Ixodes ricinus Q2XQV3 Ricinusin

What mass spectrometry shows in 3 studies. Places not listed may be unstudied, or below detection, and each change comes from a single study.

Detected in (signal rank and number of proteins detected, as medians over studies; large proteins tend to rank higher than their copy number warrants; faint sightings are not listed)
- hemocytes | no. 23 of 220 (1 study)
- eggs | no. 66 of 210 (1 study)

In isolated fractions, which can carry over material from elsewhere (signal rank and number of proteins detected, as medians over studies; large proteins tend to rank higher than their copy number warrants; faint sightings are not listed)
- saliva (Ixodes ricinus with Mus musculus) | no. 8 of 77 (1 study)
- hemolymph plasma, blood plasma | no. 26 of 310 (1 study)